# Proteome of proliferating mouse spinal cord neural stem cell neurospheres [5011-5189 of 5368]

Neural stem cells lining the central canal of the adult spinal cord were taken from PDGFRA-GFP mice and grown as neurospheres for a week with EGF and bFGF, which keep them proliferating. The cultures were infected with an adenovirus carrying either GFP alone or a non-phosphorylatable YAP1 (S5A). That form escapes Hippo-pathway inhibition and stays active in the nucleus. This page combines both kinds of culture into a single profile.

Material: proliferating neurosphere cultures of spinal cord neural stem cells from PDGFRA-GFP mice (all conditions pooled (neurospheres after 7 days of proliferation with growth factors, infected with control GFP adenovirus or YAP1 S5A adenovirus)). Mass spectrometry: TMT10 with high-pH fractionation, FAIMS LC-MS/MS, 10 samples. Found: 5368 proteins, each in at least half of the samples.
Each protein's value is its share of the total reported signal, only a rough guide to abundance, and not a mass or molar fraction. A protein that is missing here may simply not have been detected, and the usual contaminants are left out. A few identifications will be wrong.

GTPase Era, mitochondrial (Eral1) [Q9CZU4]: 5.6 ppm; F-box/LRR-repeat protein 15 (Fbxl15) [Q91W61]: 5.6 ppm; Tetratricopeptide repeat protein 4 (Ttc4) [Q8R3H9]: 5.6 ppm; BRCA2-interacting transcriptional repressor EMSY (Emsy) [Q8BMB0]: 5.6 ppm; Pachytene checkpoint protein 2 homolog (Trip13) [Q3UA06]: 5.6 ppm; EEF1A lysine methyltransferase 1 (Eef1akmt1) [Q9CY45]: 5.6 ppm; Phosphatidylinositol 3-kinase catalytic subunit type 3 (Pik3c3) [Q6PF93]: 5.6 ppm; Activating signal cointegrator 1 complex subunit 1 (Ascc1) [Q9D8Z1]: 5.5 ppm; U3 small nucleolar RNA-associated protein 25 homolog (Utp25) [Q8BTT6]: 5.5 ppm; Sorting nexin-14 (Snx14) [Q8BHY8]: 5.5 ppm; H(+)/Cl(-) exchange transporter 7 (Clcn7) [O70496]: 5.4 ppm; DNA polymerase delta subunit 4 (Pold4) [Q9CWP8]: 5.4 ppm; Homeobox protein Hox-C10 (Hoxc10) [P31257]: 5.4 ppm; Bis(5'-nucleosyl)-tetraphosphatase [asymmetrical] (Nudt2) [P56380]: 5.4 ppm; Ras-related protein R-Ras (Rras) [P10833]: 5.4 ppm; Transcription intermediary factor 1-alpha (Trim24) [Q64127]: 5.3 ppm; Serine/threonine-protein kinase Chk2 (Chek2) [Q9Z265]: 5.3 ppm; Casein kinase I isoform gamma-3 (Csnk1g3/Csnk1g2/Csnk1g1) [Q8C4X2]: 5.3 ppm; Ankyrin repeat domain-containing protein 13A (Ankrd13a/Ankrd13d) [Q80UP5]: 5.3 ppm; Dedicator of cytokinesis protein 6 (Dock6) [Q8VDR9]: 5.3 ppm; E3 ubiquitin-protein ligase RNF123 (Rnf123) [Q5XPI3]: 5.3 ppm; U3 small nucleolar ribonucleoprotein protein IMP4 (Imp4) [Q8VHZ7]: 5.3 ppm; ETS domain-containing transcription factor ERF (Erf) [P70459]: 5.3 ppm; BSD domain-containing protein 1 (Bsdc1) [Q80Y55]: 5.2 ppm; WD repeat-containing protein 41 (Wdr41) [Q3UDP0]: 5.2 ppm; Large ribosomal subunit protein bL34m (Mrpl34) [Q99N91]: 5.2 ppm; ER membrane protein complex subunit 5 (Mmgt1) [Q8K273]: 5.2 ppm.
Target of rapamycin complex subunit LST8 (Mlst8) [Q9DCJ1]: 5.2 ppm; TAF6-like RNA polymerase II p300/CBP-associated factor-associated factor 65 kDa subunit 6L (Taf6l) [Q8R2K4]: 5.1 ppm; Transcription initiation factor TFIID subunit 1 (Taf1) [Q80UV9]: 5.1 ppm; Tyrosine-protein kinase Fer (Fer) [P70451]: 5.1 ppm; Claudin domain-containing protein 1 (Cldnd1) [Q9CQX5]: 5.1 ppm; Mitogen-activated protein kinase 14 (Mapk14) [P47811]: 5.1 ppm; FYVE, RhoGEF and PH domain-containing protein 1 (Fgd1) [P52734]: 5.1 ppm; L-threonine aldolase (Tha1) [Q6XPS7]: 5.1 ppm; Protocadherin 7 (Pcdh7) [A2RS43]: 5.1 ppm; Methyltransferase HEMK2 (Hemk2) [Q6SKR2]: 5.1 ppm; Mediator of RNA polymerase II transcription subunit 10 (Med10) [Q9CXU0]: 5 ppm; Myeloid leukemia factor 2 (Mlf2) [Q99KX1]: 5 ppm; Transmembrane protein 176B (Tmem176b) [Q9R1Q6]: 5 ppm; ADP-ribosylation factor-like protein 15 (Arl15) [Q8BGR6]: 5 ppm; Denticleless protein homolog (Dtl) [Q3TLR7]: 5 ppm; Phosphorylase b kinase regulatory subunit alpha, liver isoform (Phka2) [Q8BWJ3]: 5 ppm; Neutral amino acid transporter A (Slc1a4) [O35874]: 5 ppm; FAST kinase domain-containing protein 5, mitochondrial (Fastkd5) [Q7TMV3]: 4.9 ppm; Ubiquitin-conjugating enzyme E2 J1 (Ube2j1) [Q9JJZ4]: 4.9 ppm; Septin-4 (Septin4) [P28661]: 4.9 ppm; Histone deacetylase 4 (Hdac4) [Q6NZM9]: 4.9 ppm; GA-binding protein subunit beta-1 (Gabpb1) [Q00420]: 4.9 ppm; Novel acetylcholine receptor chaperone (Tmem35a) [Q9D328]: 4.9 ppm; Protein KRI1 homolog (Kri1) [Q8VDQ9]: 4.9 ppm; HAUS augmin-like complex subunit 2 (Haus2) [Q9CQS9]: 4.8 ppm; Dual specificity protein phosphatase 6 (Dusp6) [Q9DBB1]: 4.8 ppm; E3 ubiquitin-protein ligase synoviolin (Syvn1) [Q9DBY1]: 4.8 ppm.
Uracil phosphoribosyltransferase homolog (Uprt) [B1AVZ0]: 4.8 ppm; Protein PAT1 homolog 1 (Patl1) [Q3TC46]: 4.8 ppm; All-trans-retinol 13,14-reductase (Retsat) [Q64FW2]: 4.8 ppm; Transmembrane and coiled-coil domain-containing protein 3 (Tmco3) [Q8BH01]: 4.7 ppm; ATPase family AAA domain-containing protein 2 (Atad2) [Q8CDM1]: 4.7 ppm; Vacuolar protein sorting-associated protein 37A (Vps37a) [Q8CHS8]: 4.7 ppm; STAM-binding protein (Stambp) [Q9CQ26]: 4.6 ppm; Zinc finger protein 609 (Znf609) [Q8BZ47]: 4.6 ppm; Separin (Espl1) [P60330]: 4.6 ppm; Protein FAM181B (Fam181b) [Q80VF6]: 4.6 ppm; Probable ATP-dependent RNA helicase DDX20 (Ddx20) [Q9JJY4]: 4.6 ppm; Serine/threonine-protein kinase PAK 3 (Pak3) [Q61036]: 4.6 ppm; Beta-arrestin-2 (Arrb2) [Q91YI4]: 4.6 ppm; BRCA1-associated protein (Brap) [Q99MP8]: 4.5 ppm; Peroxisomal ATPase PEX1 (Pex1) [Q5BL07]: 4.5 ppm; Nesprin-1 (Syne1) [Q6ZWR6]: 4.5 ppm; Dual specificity protein kinase TTK (Ttk) [P35761]: 4.5 ppm; UDP-N-acetylglucosamine transferase subunit ALG14 (Alg14) [Q9D081]: 4.5 ppm; Histone-lysine N-methyltransferase SETDB1 (Setdb1) [O88974]: 4.5 ppm; Arf-GAP with Rho-GAP domain, ANK repeat and PH domain-containing protein 2 (Arap2) [Q8BZ05]: 4.5 ppm; Myocyte-specific enhancer factor 2D (Mef2d) [Q63943]: 4.5 ppm; Protocadherin-16 (Dchs1) [E9PVD3]: 4.4 ppm; Acyl-coenzyme A thioesterase THEM4 (Them4) [Q3UUI3]: 4.4 ppm; Zinc finger protein 280C (Znf280c) [Q6P3Y5]: 4.4 ppm; Mitochondrial ribonuclease P catalytic subunit (Prorp) [Q8JZY4]: 4.4 ppm; RNA-binding protein 45 (Rbm45) [Q8BHN5]: 4.4 ppm; DNA-directed RNA polymerase I subunit RPA34 (Polr1g) [Q76KJ5]: 4.4 ppm.
Protein DOP1B (Dop1b) [Q3UHQ6]: 4.4 ppm; Protein C-mannosyl-transferase DPY19L3 (Dpy19l3) [Q71B07]: 4.4 ppm; Protrudin (Zfyve27) [Q3TXX3]: 4.3 ppm; Extracellular matrix organizing protein FRAS1 (Fras1) [Q80T14]: 4.3 ppm; Protein-L-histidine N-pros-methyltransferase (Mettl9) [Q9EPL4]: 4.3 ppm; COMM domain-containing protein 1 (Commd1) [Q8K4M5]: 4.3 ppm; RalA-binding protein 1 (Ralbp1) [Q62172]: 4.3 ppm; Mitotic checkpoint serine/threonine-protein kinase BUB1 beta (Bub1b) [Q9Z1S0]: 4.3 ppm; HAUS augmin-like complex subunit 8 (Haus8) [Q99L00]: 4.3 ppm; BTB/POZ domain-containing protein KCTD1 (Kctd1) [Q5M956]: 4.3 ppm; ATP synthase mitochondrial F1 complex assembly factor 1 (Atpaf1) [Q811I0]: 4.3 ppm; Vacuolar protein sorting-associated protein 37C (Vps37c) [Q8R105]: 4.3 ppm; Small integral membrane protein 12 (Smim12) [Q78RX3]: 4.3 ppm; Interferon-stimulated 20 kDa exonuclease-like 2 (Isg20l2) [Q3U1G5]: 4.3 ppm; Transducin-like enhancer protein 6 (Tle6) [Q9WVB3]: 4.3 ppm; General transcription factor IIH subunit 3 (Gtf2h3) [Q8VD76]: 4.2 ppm; Matrix-remodeling-associated protein 7 (Mxra7) [Q9CZH7]: 4.2 ppm; Pre-mRNA-processing factor 40 homolog B (Prpf40b) [Q80W14]: 4.2 ppm; Large ribosomal subunit protein mL64 (Gadd45gip1) [Q9CR59]: 4.2 ppm; Protein capicua homolog (Cic) [Q924A2]: 4.2 ppm; Ubinuclein-1 (Ubn1) [Q4G0F8]: 4.2 ppm; Podocalyxin (Podxl) [Q9R0M4]: 4.1 ppm; Proprotein convertase subtilisin/kexin type 6 (Pcsk6) [F6XJP7]: 4.1 ppm; Large ribosomal subunit protein mL49 (Mrpl49) [Q9CQ40]: 4.1 ppm; Cyclin-L2 (Ccnl2) [Q9JJA7]: 4.1 ppm; Junctional cadherin 5-associated protein (Jcad) [Q5DTX6]: 4 ppm; Importin-13 (Ipo13) [Q8K0C1]: 4 ppm.
Gamma-taxilin (Txlng) [Q8BHN1]: 4 ppm; AN1-type zinc finger protein 5 (Zfand5) [O88878]: 4 ppm; DNA polymerase zeta catalytic subunit (Rev3l) [Q61493]: 4 ppm; Peroxisomal leader peptide-processing protease (Tysnd1) [Q9DBA6]: 4 ppm; Thioredoxin reductase 3 (Txnrd3) [Q99MD6]: 4 ppm; A disintegrin and metalloproteinase with thrombospondin motifs 4 (Adamts4) [Q8BNJ2]: 3.9 ppm; Anoctamin-8 (Ano8) [Q6PB70]: 3.9 ppm; Metal transporter CNNM3 (Cnnm3) [Q32NY4]: 3.9 ppm; Trafficking protein particle complex subunit 9 (Trappc9) [Q3U0M1]: 3.9 ppm; Insulin-like growth factor-binding protein 4 (Igfbp4) [P47879]: 3.9 ppm; Intracellular hyaluronan-binding protein 4 (Habp4) [Q9JKS5]: 3.9 ppm; Metalloproteinase inhibitor 3 (Timp3) [P39876]: 3.9 ppm; Paralemmin-1 (Palm) [Q9Z0P4]: 3.9 ppm; Protein phosphatase 1 regulatory subunit 1A (Ppp1r1a) [Q9ERT9]: 3.9 ppm; BH3-interacting domain death agonist (Bid) [P70444]: 3.9 ppm; Abnormal spindle-like microcephaly-associated protein homolog (Aspm) [Q8CJ27]: 3.9 ppm; Threonine synthase-like 1 (Thnsl1) [Q8BH55]: 3.8 ppm; Probable ATP-dependent RNA helicase DDX41 (Ddx41) [Q91VN6]: 3.8 ppm; RPA-interacting protein (Rpain) [Q9CWY9]: 3.8 ppm; Histidine rich calcium binding protein (Hrc) [G5E8J6]: 3.8 ppm; N(6)-adenosine-methyltransferase non-catalytic subunit METTL14 (Mettl14) [Q3UIK4]: 3.8 ppm; Kelch repeat and BTB domain-containing protein 11 (Kbtbd11) [Q8BNW9]: 3.8 ppm; CDK-activating kinase assembly factor MAT1 (Mnat1) [P51949]: 3.8 ppm; Ankyrin repeat and SAM domain-containing protein 1A (Anks1a) [P59672]: 3.7 ppm; Diphosphoinositol polyphosphate phosphohydrolase 2 (Nudt4) [Q8R2U6]: 3.7 ppm; Myotubularin-related protein 13 (Sbf2) [E9PXF8]: 3.7 ppm; Regulator of G-protein signaling 10 (Rgs10) [Q9CQE5]: 3.6 ppm.
Inactive tyrosine-protein kinase PRAG1 (Prag1) [Q571I4]: 3.6 ppm; Bone morphogenetic protein 1 (Bmp1/Tll2) [P98063]: 3.6 ppm; Glycerophosphocholine phosphodiesterase GPCPD1 (Gpcpd1) [Q8C0L9]: 3.6 ppm; E3 SUMO-protein ligase PIAS2 (Pias2) [Q8C5D8]: 3.6 ppm; Zinc finger protein 787 (Znf787) [Q8BIF9]: 3.6 ppm; Tyrosine-protein kinase Lyn (Lyn) [P25911]: 3.6 ppm; Dual specificity calcium/calmodulin-dependent 3',5'-cyclic nucleotide phosphodiesterase 1B (Pde1b) [Q01065]: 3.5 ppm; ATP-dependent DNA helicase DDX11 (Ddx11) [Q6AXC6]: 3.5 ppm; Amyloid protein-binding protein 2 (Appbp2) [Q9DAX9]: 3.5 ppm; D-aminoacyl-tRNA deacylase 1 (Dtd1) [Q9DD18]: 3.5 ppm; 18S rRNA aminocarboxypropyltransferase (Tsr3) [Q5HZH2]: 3.5 ppm; Tectonin beta-propeller repeat containing 2 (Tecpr2) [Q3UH45]: 3.5 ppm; DNA polymerase beta (Polb) [Q8K409]: 3.5 ppm; G patch domain-containing protein 1 (Gpatch1) [Q9DBM1]: 3.5 ppm; Ribonuclease P protein subunit p29 (Pop4) [Q9CR08]: 3.5 ppm; Beta-enolase (Eno3) [P21550]: 3.5 ppm; Zinc finger CCCH type containing 7 A (Zc3h7a) [E9PWW6]: 3.5 ppm; H(+)/Cl(-) exchange transporter 6 (Clcn6) [O35454]: 3.5 ppm; Coiled-coil domain-containing protein 137 (Ccdc137) [Q8R0K4]: 3.5 ppm; Tumor necrosis factor receptor type 1-associated DEATH domain protein (Tradd) [Q3U0V2]: 3.4 ppm; Nucleotidyltransferase MB21D2 (Mb21d2) [Q8C525]: 3.4 ppm; Next to BRCA1 gene 1 protein (Nbr1) [P97432]: 3.3 ppm; Ribosome production factor 1 (Rpf1) [Q7TND5]: 3.3 ppm; LIM domain transcription factor LMO4 (Lmo4) [P61969]: 3.3 ppm; G-patch domain and KOW motifs-containing protein (Gpkow) [Q56A08]: 3.3 ppm; Chromodomain-helicase-DNA-binding protein 1 (Chd1) [P40201]: 3.3 ppm; Peroxisomal membrane protein PMP34 (Slc25a17) [O70579]: 3.3 ppm.
UPF0449 protein C19orf25 homolog (Q9D7E4): 3.2 ppm; Mediator of RNA polymerase II transcription subunit 11 (Med11) [Q9D8C6]: 3.2 ppm; Activating molecule in BECN1-regulated autophagy protein 1 (Ambra1) [A2AH22]: 3.2 ppm; Transmembrane protein 132A (Tmem132a) [Q922P8]: 3.2 ppm; Schwannomin-interacting protein 1 (Schip1/Iqcj-Schip1) [P0DPB4]: 3.2 ppm; WD repeat-containing protein 62 (Wdr62) [Q3U3T8]: 3.2 ppm; RanBP-type and C3HC4-type zinc finger-containing protein 1 (Rbck1) [Q9WUB0]: 3.2 ppm; Transcription cofactor vestigial-like protein 4 (Vgll4) [Q80V24]: 3.2 ppm; Copper-transporting ATPase 1 (Atp7a) [Q64430]: 3.1 ppm; Alkaline phosphatase, tissue-nonspecific isozyme (Alpl) [P09242]: 3.1 ppm; SEC14 domain and spectrin repeat-containing protein 1 (Sestd1) [Q80UK0]: 3.1 ppm; V-type proton ATPase subunit F (Atp6v1f) [Q9D1K2]: 3.1 ppm; Zinc transporter 6 (Slc30a6) [Q8BJM5]: 3.1 ppm; Voltage-dependent L-type calcium channel subunit beta-2 (Cacnb2/Cacnb4/Cacnb1) [Q8CC27]: 3.1 ppm; tRNA-specific adenosine deaminase 1 (Adat1) [Q9JHI2]: 3 ppm; Ras-related protein M-Ras (Mras) [O08989]: 3 ppm; Transmembrane 7 superfamily member 3 (Tm7sf3) [Q9CRG1]: 3 ppm.